== Os07g0495200 ATP synthase subunit delta', mitochondrial, Oryza sativa ==

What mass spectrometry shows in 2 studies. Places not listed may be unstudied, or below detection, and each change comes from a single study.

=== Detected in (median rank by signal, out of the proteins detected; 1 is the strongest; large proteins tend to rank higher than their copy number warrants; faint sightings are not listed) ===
  cultured cells: rank 840 of 1900 (1 study)
  shoot: rank 1500 of 4300 (1 study)
  shoot (Oryza sativa with Rhizoctonia solani): rank 1800 of 4300 (1 study)